Centrosomal protein of 295 kDa (CEP295), Homo sapiens

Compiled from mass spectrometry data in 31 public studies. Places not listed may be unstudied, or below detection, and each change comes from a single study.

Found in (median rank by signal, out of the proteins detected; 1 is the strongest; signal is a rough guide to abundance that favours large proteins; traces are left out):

  SEM cells; no. 1000 of 8100 (1 study)
  monocytes; no. 1800 of 3900 (1 study)
  RKO cells; no. 3100 of 7400 (1 study)
  induced hepatocytes; no. 2700 of 5900 (1 study)
  U-87 MG cells; no. 3300 of 7400 (1 study)
  HBEC3-KT cells; no. 2800 of 4600 (1 study)
  GAMG cells; no. 3600 of 7400 (1 study)
  DAOY cells; no. 3700 of 7000 (1 study)
  HaCaT cells; no. 4300 of 8400 (1 study)
  pericytes (Homo sapiens with Human immunodeficiency virus 1 with Severe acute respiratory syndrome coronavirus 2); no. 3900 of 6500 (1 study)
  D283 Med cells; no. 4700 of 9600 (1 study)
  pericytes; no. 4100 of 6500 (1 study)
  pericytes (Homo sapiens with Severe acute respiratory syndrome coronavirus 2); no. 4200 of 6500 (1 study)
  HEK293T cells; no. 4300 of 6300 (3 studies, 3500 to 5200)
  THP-1 cells; no. 4900 of 7100 (1 study)
  Mast97 cells; no. 5500 of 8700 (1 study)
  SH-SY5Y cells; no. 5700 of 9000 (4 studies, 1400 to 6600)
  OCI-Ly1 cells; no. 5400 of 7900 (1 study)
  MAST109 cells; no. 5700 of 8700 (1 study)

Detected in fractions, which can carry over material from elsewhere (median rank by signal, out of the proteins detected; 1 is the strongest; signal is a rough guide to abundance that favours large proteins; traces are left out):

  KE-37 cells, centrosomes; no. 340 of 3000 (1 study)
  H1299 cells, nuclear inclusions; no. 850 of 3300 (1 study)

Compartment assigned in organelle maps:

  centrosome; HEK293 cells
  nucleolus (UniProt gives cytoplasm and cytoskeleton); HEK293 cells

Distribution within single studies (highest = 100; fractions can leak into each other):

  fractions of HEK293T cells: REEP5-positive ER membrane vesicles 100, microsomes 23, whole 13

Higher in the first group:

  MLN4924 (2 µM, 24 h) vs DMSO [human HEK293T cells]: 1.7x (n=3)
  MG132 vs DMSO in complete medium [human HEK293T cells]: 1.7x (n=4)
  talazoparib (50 nM, 48 h) vs DMSO [human MEL202 uveal melanoma cells with SF3B1 R625G mutation]: 1.4x (n=3)

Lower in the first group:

  palbociclib 6 days vs 2 days [human RPE1 cells arrested in G1 with palbociclib]: 1.9x (n=3)

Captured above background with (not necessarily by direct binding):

  TurboID-TTC5 pull-down vs untagged cells, both DMSO [streptavidin pull-downs of biotinylated proteins from human Flp-In T-REx HEK293 cells]: 2.8x (n=2)
  APEX2-ULK1 vs APEX2 alone, both with non-targeting siRNA [APEX2 proximity-labelling streptavidin pull-downs from human HEK293 Flp-In T-REx cells]: quantified only in APEX2-ULK1, control siRNA (n=3)
  BioID-Myc-EYA4 pull-down vs BioID-Myc alone [streptavidin pull-downs of biotinylated proteins from human HEK293T cells expressing BioID-Myc constructs]: 4.1x (n=4)
  APEX2-ULK1 wild type vs APEX2 alone, both tethered to mitochondria [APEX2 proximity-labelling streptavidin pull-downs from human U2OS Flp-In T-REx cells expressing mitochondria-anchored FRB-FIS1]: quantified only in ULK1 wild-type (n=3)

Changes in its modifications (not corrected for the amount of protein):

  S14 phosphorylation (Q9C0D2): 10% serum (10 min) vs untreated [human cardiac myocytes (HCM) in culture]: 51x higher (n=4)
  S1637 phosphorylation (Q9C0D2): 10% serum (10 min) vs untreated [human BT-474 cells]: 4.6x lower (n=4)
  S654 phosphorylation (Q9C0D2): orthochromatic stage vs polychromatophilic stage [FACS-sorted erythroid cells from in vitro differentiation of human CD34+ hematopoietic stem and progenitor cells]: 4x lower (n=4)
  S654 phosphorylation (Q9C0D2): vvDD-IL2 vaccinia virus infection vs mock [human PANC-1 pancreatic carcinoma cells]: 1.3x lower (n=4)
  S914 phosphorylation (Q9C0D2): copanlisib plus subasumstat (24 h) vs vehicle control (24 h) [human pancreatic ductal adenocarcinoma cells]: 1.7x lower (n=3)